**Metabolites identified in feces of Ldlr-knockout mice on a high-fat diet breathing room air**

Male Ldlr-knockout mice on a C57BL/6 background lack the LDL receptor, so they are prone to atherosclerosis. They were switched at 10 weeks of age from chow to a high-fat diet enriched in cholesterol and milk fat. These animals stayed in room air as controls for a six-week study of intermittent hypoxia and hypercapnia, a model of obstructive sleep apnea. Fecal pellets were collected at baseline, before the diet switch, and twice per week thereafter, with all sampling times pooled, and compounds were named by matching fragment spectra to reference libraries.

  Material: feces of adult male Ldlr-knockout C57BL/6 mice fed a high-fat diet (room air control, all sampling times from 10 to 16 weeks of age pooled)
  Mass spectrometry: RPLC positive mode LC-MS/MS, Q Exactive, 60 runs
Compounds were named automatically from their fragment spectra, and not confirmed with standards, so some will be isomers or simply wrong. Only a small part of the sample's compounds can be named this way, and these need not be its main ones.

Name,Runs seen in
Citrulline,59/60
12-Ketolithocholic acid,56/60
Lumichrome,56/60
Cholic acid,53/60
Valylproline,48/60
Glycyl-phenylalanine,47/60
Glutamic acid,44/60
4-Acetamidobenzoic acid,37/60
Sakuranetin,31/60
Serylphenylalanine,31/60
Tyrosine,30/60
Glycerophosphocholine,28/60
Tyrosyl-proline,28/60
Methionine,27/60
Urocanic acid,27/60
Methionine sulfoxide,22/60
Indolelactic acid,21/60
Lithocholic acid,19/60
Spermidine,18/60
Val-Trp,17/60
Thr-Phe,16/60
Valylphenylalanine,16/60
Alanine conjugated chenodeoxycholic acid,13/60
Gly-Tyr,13/60
Arginine,12/60
Aspartic acid,12/60
Pantothenic acid,11/60
Choline,6/60
Dihydroresveratrol,6/60
Enterodiol,6/60
Equol,5/60
Jasmonic acid,5/60
Phenylalanine conjugated chenodeoxycholic acid,4/60
N-Acetylphenylalanine,3/60
N1-Acetylspermidine,3/60
Phe-C4:0,3/60
Phenylalanine,3/60
Val-Tyr,3/60

Bile acids are prominent, including cholic acid, 12-ketolithocholic acid, lithocholic acid and chenodeoxycholic acid conjugated to alanine or phenylalanine; amino-acid conjugates like these are made by gut bacteria. Many short dipeptides appear, along with products of bacterial metabolism of dietary plant compounds such as enterodiol, equol and dihydroresveratrol, and the tryptophan-derived indolelactic acid. Names rest on spectral library matches, so some closely related isomers may be misassigned. The 60 runs are repeated fecal samples from only 8 mice, so run counts reflect repeated sampling of few animals rather than independent individuals.